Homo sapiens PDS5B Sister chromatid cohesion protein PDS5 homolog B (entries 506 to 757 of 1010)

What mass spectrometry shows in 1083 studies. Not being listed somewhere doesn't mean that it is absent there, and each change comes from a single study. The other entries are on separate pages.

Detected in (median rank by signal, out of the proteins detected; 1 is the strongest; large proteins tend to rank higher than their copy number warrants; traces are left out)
ovarian clear cell carcinoma cells: rank 2600 of 6100 (1 study)
internal thoracic artery endothelial cells: rank 1900 of 3000 (1 study)
NCI-H292 cells: rank 2600 of 6000 (1 study)
SeAx cells: rank 2000 of 3500 (1 study)
dentate gyrus: rank 2400 of 4900 (1 study)
22Rv1 cells: rank 2700 of 6200 (2 studies, 550 to 4800)
HK-2 cells: rank 2300 of 4600 (2 studies, 1800 to 2800)
KURAMOCHI cells: rank 2400 of 5100 (1 study)
monocyte-derived macrophages: rank 2600 of 5700 (3 studies, 1500 to 3500)
HFF cells infected with parasites (Toxoplasma gondii with Homo sapiens): rank 2200 of 4000 (1 study)
pheochromocytoma cells: rank 2100 of 3600 (1 study)
macrophages: rank 2200 of 3900 (1 study)
neural stem cell spheroids: rank 1800 of 2600 (1 study)
monocyte-derived mature dendritic cells (Homo sapiens with Human alphaherpesvirus 1): rank 2200 of 3900 (1 study)
SK-N-BE(2)-C cells: rank 2400 of 4700 (1 study)
THP-1 cells (Homo sapiens with Mycobacterium marinum): rank 1900 of 3100 (1 study)
diffuse intrinsic pontine glioma cells: rank 1800 of 2600 (1 study)
monocyte-derived mature dendritic cells (Homo sapiens with Human alphaherpesvirus 2): rank 2200 of 3900 (1 study)
colon: rank 2300 of 4400 (4 studies, 1500 to 2600)
trophectoderm stem cells: rank 1900 of 3000 (1 study)
CaOV3 cells: rank 2500 of 5000 (1 study)
colon submucosa/wall: rank 1900 of 3000 (1 study)
HAP1 cells: rank 3000 of 7100 (10 studies, middle half 1400 to 3700)
exocrine pancreas: rank 2700 of 5800 (2 studies, 2100 to 3300)
aortic endothelial cells: rank 3300 of 8600 (1 study)
EBC-1 cells: rank 3000 of 7100 (1 study)
hepatic stellate cells: rank 2900 of 6400 (1 study)
brain endothelial cells: rank 3300 of 8500 (1 study)
esophagus: rank 2800 of 5900 (2 studies, 1900 to 3600)
C3A cells: rank 2100 of 3400 (1 study)
umbilical vein endothelial cells: rank 2800 of 5900 (3 studies, 2600 to 3500)
coronary artery endothelial cells: rank 2100 of 3400 (2 studies, 1300 to 2900)
cardiac organoids: rank 2600 of 5200 (2 studies, 2600 to 2700)
HEL cells: rank 2700 of 5500 (1 study)
skin: rank 2500 of 4700 (5 studies, 1300 to 3000)
lung adenocarcinoma cells: rank 3100 of 7100 (2 studies, 1300 to 4800)
vertebra: rank 2700 of 5700 (1 study)
brain: rank 2800 of 5700 (2 studies, 2200 to 3400)
sonicate fluid: rank 1900 of 2700 (1 study)
OCI cells: rank 2000 of 2900 (1 study)
vertebra bone marrow: rank 2700 of 5400 (1 study)
LS174T cells: rank 2800 of 6000 (1 study)
HUVEC: rank 3000 of 6500 (5 studies, 1500 to 3600)
iPSC-derived dopaminergic neurons: rank 3400 of 8800 (1 study)
cerebral cortex: rank 2900 of 6100 (2 studies, 2700 to 3100)
glioblastoma cells: rank 3000 of 6800 (4 studies, 320 to 4500)
liver: rank 2600 of 4800 (12 studies, middle half 2200 to 3300)
glioblastoma tumor: rank 2100 of 3100 (1 study)
hepatic progenitor cells: rank 2200 of 3400 (1 study)
thoracic aorta: rank 3100 of 6800 (1 study)
NCI-H838 cells: rank 2100 of 3100 (1 study)
iPSC-derived midbrain progenitor cells: rank 3000 of 6700 (1 study)
NCI-H2030 cells: rank 2800 of 5600 (2 studies, 2700 to 3000)
kidney endothelial cells: rank 3500 of 8500 (1 study)
HBEC3-KT cells: rank 2600 of 4600 (1 study)
bronchial epithelial cells: rank 2800 of 5500 (1 study)
kidney cortex: rank 3000 of 6200 (1 study)
Expi293F cells: rank 2200 of 3400 (1 study)
CCRF-CEM cells: rank 2300 of 3600 (1 study)
H441 cells: rank 3400 of 7700 (2 studies, 2800 to 4000)
AGS cells: rank 2800 of 5300 (3 studies, 1700 to 2900)
dental pulp stem cells: rank 2500 of 4400 (1 study)
mature monocyte-derived dendritic cells: rank 2400 of 3800 (1 study)
IGROV1 cells: rank 2800 of 5200 (1 study)
skin fibroblasts: rank 2500 of 4300 (6 studies, 1200 to 3600)
kidney: rank 2500 of 4200 (4 studies, 2000 to 2700)
cartilage chondrocytes: rank 2100 of 3100 (1 study)
MUTZ-3 cells: rank 2500 of 4200 (1 study)
bronchoalveolar lavage fluid: rank 2600 of 4600 (1 study)
skull bone marrow: rank 2600 of 4300 (1 study)
brain microvascular endothelial cells: rank 3100 of 6300 (2 studies, 3100 to 3200)
thyroid gland: rank 2500 of 4100 (2 studies, 2300 to 2700)
right atrium: rank 2800 of 5200 (2 studies, 2500 to 3200)
H1299 cells: rank 3400 of 7500 (2 studies, 3200 to 3700)
myotubes: rank 2300 of 3500 (2 studies, 1500 to 3200)
QH cells: rank 2400 of 3500 (1 study)
hippocampal graft (Homo sapiens with Mus musculus): rank 3500 of 7600 (1 study)
lung endothelial cells: rank 3700 of 8500 (1 study)
endothelial colony forming cells: rank 3600 of 8300 (1 study)
dermal fibroblasts: rank 3100 of 5800 (6 studies, 2200 to 4200)
urinary bladder: rank 2700 of 4600 (1 study)
NCI-H1650 cells: rank 2300 of 3300 (1 study)
colon cancer cells: rank 3200 of 6100 (1 study)
breast tumor: rank 2800 of 4900 (3 studies, 2300 to 3000)
iPSC-derived endothelial cells: rank 3400 of 6700 (1 study)
H9 embryonic stem cells: rank 2800 of 4600 (1 study)
monocyte-derived mature dendritic cells: rank 2600 of 3900 (1 study)
colorectal adenoma: rank 3000 of 5200 (2 studies)
meibomian gland carcinoma cells: rank 2500 of 3800 (1 study)
pancreatic stellate cells: rank 2700 of 4200 (1 study)
liver spheroids: rank 3200 of 5900 (1 study)
mammary xenograft tumor (Homo sapiens with Mus musculus): rank 3800 of 8100 (1 study)
left atrium: rank 3100 of 5300 (1 study)
mature monocyte-derived dendritic cells (Homo sapiens with human herpesvirus 1): rank 2600 of 3800 (1 study)
pelvis bone marrow: rank 3200 of 5500 (1 study)
bronchial epithelial cells (Homo sapiens with Severe acute respiratory syndrome coronavirus 2): rank 3200 of 5400 (1 study)
bronchial epithelial cells (Homo sapiens with Severe acute respiratory syndrome-related coronavirus): rank 3200 of 5400 (1 study)
dermal lymphatic endothelial cells: rank 3000 of 4600 (1 study)
skull: rank 3100 of 5100 (1 study)
high-grade glioma: rank 3000 of 4600 (1 study)
oral squamous cell carcinoma: rank 3000 of 4600 (1 study)
transplanted colon organoids: rank 3000 of 4700 (1 study)
head and neck squamous cell carcinoma tumor: rank 4200 of 9200 (1 study)
intracellular in epithelial cells (Pseudomonas aeruginosa with Homo sapiens): rank 2900 of 4200 (1 study)
induced hepatocytes: rank 3400 of 5900 (1 study)
DU145 cells: rank 3500 of 6200 (2 studies, 3400 to 3700)
liver endothelial cells: rank 4200 of 8400 (1 study)
germinal vesicle oocytes: rank 3500 of 6000 (1 study)
colon goblet cells: rank 3800 of 6800 (1 study)
cardiac endothelial cells: rank 4200 of 8400 (1 study)
lung microvascular endothelial cells: rank 3200 of 4600 (1 study)
SK-MEL-2 cells: rank 3800 of 6600 (1 study)
jejunal enterocytes: rank 3700 of 6200 (1 study)
ES-2 cells: rank 3300 of 4800 (1 study)
microglia: rank 4000 of 7200 (1 study)
left ventricle: rank 3600 of 5600 (2 studies, 3200 to 3900)
NIH:OVCAR-3 cells: rank 3400 of 4900 (1 study)
EGI-1 cells: rank 3700 of 5800 (1 study)
blood outgrowth endothelial cells: rank 4500 of 8300 (1 study)
myocardium: rank 4000 of 6000 (1 study)
cholangiocytes: rank 4600 of 7500 (1 study)
IMR-90 cells: rank 4800 of 7500 (1 study)
KM12C cells: rank 4700 of 6800 (1 study)

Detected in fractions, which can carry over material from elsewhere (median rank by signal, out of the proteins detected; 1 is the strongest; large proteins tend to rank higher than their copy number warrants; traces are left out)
Huh7 cells, nucleus: rank 100 of 4200 (1 study)
fibroblasts, nucleus: rank 160 of 6600 (1 study)
fibroblasts, nucleus (Homo sapiens with Murine respirovirus): rank 170 of 6600 (1 study)
RPE1 cells, chromatin: rank 220 of 4600 (1 study)
REH cells, nucleus: rank 130 of 1400 (1 study)
pancreatic cancer cell lines, nucleus: rank 180 of 2800 (1 study)
BEL-1 cells, cell surface: rank 260 of 2300 (1 study)
SU-DHL-5 cells, chromatin: rank 350 of 3400 (1 study)
HEK293 cells, Sarkosyl-soluble fraction: rank 360 of 3300 (1 study)
AMO-1 cells, cell surface: rank 360 of 3000 (2 studies, 310 to 400)
SK-BR-3 cells, membranes: rank 320 of 2500 (1 study)
HEK293 cells, nucleus: rank 230 of 1200 (1 study)
SEM cells, cell surface: rank 330 of 2400 (1 study)
iPSC-derived cortical neurons, insoluble fraction: rank 390 of 3200 (1 study)
HEK293 cells, chromatin: rank 470 of 4500 (1 study)
KOPN-8 cells, cell surface: rank 340 of 2100 (1 study)
BV-173 cells, cell surface: rank 380 of 2500 (1 study)
ARH-77 cells, cell surface: rank 380 of 2500 (1 study)
RS4;11 cells, cell surface: rank 460 of 2600 (1 study)
PNT2 cells, membranes: rank 500 of 3000 (1 study)
kidney organoids, cellular fraction: rank 610 of 4100 (1 study)
TOM-1 cells, cell surface: rank 480 of 2300 (1 study)
RPMI 8226 cells, cell surface: rank 580 of 3400 (1 study)
T47D cells, mitochondria: rank 460 of 2100 (1 study)
DiFi cells, extracellular nanoparticles: rank 370 of 1300 (1 study)
HL-60 cells, nucleus: rank 450 of 1900 (1 study)
EBV B lymphoblastoid cells, cell surface: rank 560 of 2700 (1 study)
BEAS-2B cells, nucleus: rank 650 of 3600 (1 study)
REH cells, cell surface: rank 520 of 2300 (1 study)
Jurkat cells, nucleus: rank 480 of 1900 (1 study)
U2OS cells, chromatin: rank 670 of 3600 (2 studies, 520 to 820)
fetal cortex cerebroids, insoluble extracellular matrix fraction: rank 560 of 2500 (1 study)
HAP1 cells, nucleus: rank 550 of 2400 (1 study)
L363 cells, cell surface: rank 620 of 3000 (1 study)
COLO 205 cells, extracellular vesicles: rank 520 of 2100 (1 study)
glioblastoma cells, mitochondria-associated membranes: rank 1000 of 7500 (1 study)
K562 cells, NP-40-soluble fraction: rank 860 of 5400 (1 study)
kidney organoids, extracellular matrix: rank 710 of 3500 (1 study)
RPE1 cells, DNA-protein cross-links: rank 610 of 2200 (1 study)
metastatic melanoma tissue, extracellular vesicles: rank 1000 of 6000 (1 study)
SUP-B15 cells, cell surface: rank 650 of 2300 (1 study)
KBM-7 cells, chromatin: rank 770 of 3200 (1 study)
BLaER1 cells, chromatin: rank 970 of 4800 (1 study)
HEK293F cells, nucleus: rank 1000 of 5100 (1 study)
Huh7 cells, cytoplasm: rank 1100 of 5700 (1 study)
MDA-MB-231 cells, nucleus: rank 1000 of 4600 (1 study)
MM.1S cells, cell surface: rank 830 of 2900 (1 study)
HCT116 cells, nucleus: rank 940 of 3700 (2 studies, 540 to 1300)
HBEC34-KT cells, culture medium: rank 1100 of 5000 (1 study)
cerebral cortex, microvessels: rank 1200 of 6100 (1 study)
PC-3 cells, extracellular vesicles: rank 960 of 3600 (1 study)
HEK293 cells, nucleoplasm: rank 990 of 3700 (2 studies, 840 to 1200)
naive pluripotent stem cells, chromatin: rank 1200 of 5600 (1 study)
foreskin fibroblasts, nucleus: rank 1100 of 4500 (1 study)
fibroblasts, organelles: rank 1500 of 6700 (1 study)
fibroblasts, organelles (Homo sapiens with Murine respirovirus): rank 2000 of 6700 (1 study)

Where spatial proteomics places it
nucleus: NCI-H1568 cells, NCI-H1975 cells, NCI-H2009 cells, NCI-H727 cells, U2OS cells, liver, HEK293 cells, SGBS adipocytes, SGBS preadipocytes, iNeurons, HCT116 cells
chromatin: U2OS cells, THP-1 cells, CFBE41o- cells, A549 cells

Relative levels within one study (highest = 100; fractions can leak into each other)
Kupffer cells 100, liver sinusoidal endothelial cells 30, hepatocytes 14, hepatic stellate cells 13
embryoid bodies 100, induced pluripotent stem cells 75, foreskin fibroblasts 53
embryoid bodies 100, embryonic stem cells 81, foreskin fibroblasts 51
BEL-1 cells cell surface 100, SEM cells cell surface 96, KOPN-8 cells cell surface 81, BV-173 cells cell surface 75, down to SUP-B15 cells cell surface 37
ML-2 cells 100, PL-21 cells 75, ME-1 cells 65, HL-60 cells 64, down to Mono-Mac-6 cells 29
KYSE-270 cells 100, TT cells 66, SU.86.86 cells 45, COR-L24 cells 44
embryonic stem cells 100, foreskin fibroblasts 28, 2102Ep cells 21
SK-BR-3 cells membranes 100, PNT2 cells membranes 67, Caco-2 cells membranes 13
induced pluripotent stem cells 100, iPSC-derived endothelial cells 13, HUVEC 7
Jurkat cells 100, SK-N-AS cells 67, CAL-33 cells 54, HEK293T cells 39
HuH-6 cells 100, PH5CH hepatocytes 73, Huh7 cells 55, SNU-182 cells 50, down to PLC/PRF/5 cells 28
MCF7 cells 100, Jurkat cells 89, SK-MEL-147 cells 78, LPS141 cells 62, down to SK-MEL-2 cells 34
HPAC cells 100, SW1990 cells 74, AsPC-1 cells 53, PANC-1 cells 45, down to Panc 10.05 cells 36
Jurkat cells 100, LNCaP cells 58, HepG2 cells 34, GAMG cells 32, down to K562 cells 23
Huh-6 cells 100, PH5CH cells 73, PH5CH-LTm cells 71, PH5CM-LTb1 cells 67, down to PLC/PRF/5 cells 28
GIN31 cells 100, GIN28 cells 90, GIN8 cells 79, astrocytes 27
KURAMOCHI cells 100, CaOV3 cells 93, A2780 cells 78, IGROV1 cells 74, down to JHOC-5 cells 34
fractions of neural stem cells: nucleus 100, whole 22, cytosol 10
NOMO-1 cells 100, MOLM-16 cells 45, K562 cells 23
fractions of MDA-MB-231 cells: small extracellular vesicles 100, blebbisomes 59, large extracellular vesicles 28, motile vesicles 22

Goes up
human acute myeloid leukaemia cells | TGS1 knockdown vs control shRNA | 1.7x (n=3)
human BT-549 breast cancer cells vs human MCF-10A breast epithelial cells | BT-549 triple-negative breast cancer cells vs non-tumorigenic MCF-10A cells | 4.7x (n=9)
human C3A hepatocellular carcinoma cells | 3D culture vs 2D culture | 1.6x (n=3)
human neocortex-derived neuroepithelial stem cell cultures | 30 days of differentiation vs undifferentiated stem cells | 8x (n=3)
FACS-sorted erythroid cells from in vitro differentiation of human CD34+ hematopoietic stem and progenitor cells | orthochromatic stage vs polychromatophilic stage | 1.5x (n=4)
human HFF-1 foreskin fibroblasts | HCMV infection (72 h) vs mock, in ZAP knockout cells | 1.5x (n=4)
human induced pluripotent stem cells 201B7 vs human dermal fibroblasts HDF1388 in culture | iPSC 201B7 vs parental dermal fibroblasts | 2.9x (n=3)
human KOLF2.1J iPSCs differentiated into neurons in culture | day 7 of neuronal differentiation vs undifferentiated iPSCs | 1.6x (n=5)
human Ff-I01 iPSCs differentiated into hepatocyte-like cells in 2D culture | day 4 of differentiation vs day 0 iPSCs | 1.7x (n=2)
human Ff-I01 iPSCs differentiated into hepatocyte-like cells in 2D culture | day 7 of differentiation vs day 0 iPSCs | 1.6x (n=3)
human Ff-I01 iPSCs differentiated into hepatocyte-like cells in 2D culture | day 9 of differentiation vs day 0 iPSCs | 1.3x (n=3)
human Ff-I01 iPSCs differentiated into hepatocyte-like cells in 2D culture | day 11 of differentiation vs day 0 iPSCs | 1.5x (n=3)
liver tissue from patients with hepatocellular carcinoma | hepatocellular carcinoma tumor vs adjacent non-tumor tissue | 2.3x (n=124)
early-stage non-small cell lung cancer tumours | large cell neuroendocrine carcinoma vs adenocarcinoma | 1.5x (n=10)
human MCF7 breast cancer cells | long-term estrogen-deprived (LTED) vs parental, both serum-starved and unstimulated | 1.5x (n=3)
human MDA-MB-231 breast cancer cells vs human MCF-10A breast epithelial cells | MDA-MB-231 triple-negative breast cancer cells vs non-tumorigenic MCF-10A cells | 2.4x (n=9)
surface proteins of human monocyte-derived macrophages differentiated in culture from CD14+ blood monocytes | interferon gamma (M1 polarisation) vs M-CSF-only control | 1.7x (n=2)
human OCI-Ly8 diffuse large B cell lymphoma cells | EZH2 inhibitor vs DMSO | 5.6x (n=4)
human PANC-1 pancreatic cancer cells | PRLX-93936 (500 nM, 10 h) vs DMSO | 1.5x (n=3)
human RD embryonal rhabdomyosarcoma cells | STAU1 knockdown vs control | 1.5x (n=3)
human SH-SY5Y neuroblastoma cells | retinoic acid in 10% FBS for 6 days vs undifferentiated | 2.1x (n=3)
human SH-SY5Y neuroblastoma cells | retinoic acid in 3% FBS for 6 days vs undifferentiated | 2.1x (n=3)
sonicate fluid from arthroplasty components removed at revision surgery from people | periprosthetic joint infection vs non-infectious arthroplasty failure | 2.8x (n=24)
laser-microdissected grey matter of temporal cortex from human post-mortem brain | semantic dementia vs non-demented controls | 1.6x (n=22)
PMA-differentiated human THP-1 macrophages | MVA infection (12 h) vs mock-infected (12 h) | 1.3x (n=2)
human U1 promonocytic cells latently infected with HIV-1 | DON vs untreated | 1.3x (n=3)
human U1 promonocytic cells latently infected with HIV-1 | DON plus prostratin vs untreated | 1.3x (n=3)
chromatin fraction of human U2OS cells | H2O2 (60 min) vs untreated | 1.5x (n=4)
culture supernatant of human U937 cells | TNF plus Smac mimetic plus IDN-6556 (7 h) vs untreated | 3.1x (n=4)
human U937 promonocytic cells | DON vs untreated | 1.3x (n=3)
human U937 promonocytic cells | DON plus prostratin vs untreated | 1.3x (n=3)

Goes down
human 1BR3-hTERT immortalized fibroblasts | 6 Gy irradiation (48 h) vs untreated, in PBRM1 knockout cells | 1.3x (n=2)
human 22Rv1 prostate cancer cells vs human RWPE-1 benign prostate epithelial cells | 22Rv1 prostate cancer cells vs benign RWPE-1 cells, both in MEM | 14x (n=3)
human A549 lung adenocarcinoma cells | bleomycin (60 ug/mL, 72 h) vs DMSO control | 1.6x (n=5)
primary B cells isolated from human peripheral blood and cultured | EBV infection (2 days) vs uninfected | 1.5x (n=3)
primary B cells isolated from human peripheral blood and cultured | EBV infection (4 days) vs uninfected | 2x (n=3)
primary B cells isolated from human peripheral blood and cultured | EBV infection (7 days) vs uninfected | 1.9x (n=3)
primary B cells isolated from human peripheral blood and cultured | EBV infection (14 days) vs uninfected | 1.8x (n=3)
primary B cells isolated from human peripheral blood and cultured | EBV infection (28 days) vs uninfected | 1.6x (n=3)
primary normal human bronchial epithelial cells (NHBE) grown in culture | SARS-CoV infection vs mock, both vehicle-treated | 1.5x (n=6)
human DU145 prostate cancer cells | menadione vs untreated | 2.1x (n=4)
human EW-22 Ewing sarcoma cells with doxycycline-inducible EWSR1-FLI1 shRNA | doxycycline-induced EWSR1-FLI1 knockdown vs untreated | 1.5x (n=3)
human HCC827 lung adenocarcinoma cells | gefitinib-resistant HCC827/GR vs parental HCC827 | 4.2x (n=3)
urea-soluble insoluble fraction of human HEK293 cells transfected with huntingtin exon 1 constructs | Httex1 72Q vs Httex1 16Q | 2x (n=3)
human HEK293T cells | cysteine-free medium vs complete medium (24 h) | 1.6x (n=4)
human HEK293T cells | MG132 vs DMSO in cysteine-free medium | 1.7x (n=4)
human HEK293T cells | MLN4924 vs DMSO in cysteine-free medium | 1.5x (n=4)
lysosomes purified from human HEK293T cells | LYSET knockout vs wild type | 2x (n=3)
human induced pluripotent stem cells undergoing hepatogenic differentiation | day 12 of hepatogenic differentiation vs day 0 undifferentiated | 1.9x (n=4)
human hTERT RPE-1 retinal pigment epithelial cells | ionizing radiation-induced senescence vs proliferating cells | 4.4x (n=4)
human Huh7.5 hepatoma cells transduced with lentivirus | dengue virus 2 infection vs mock, in empty-vector control cells | 1.7x (n=5)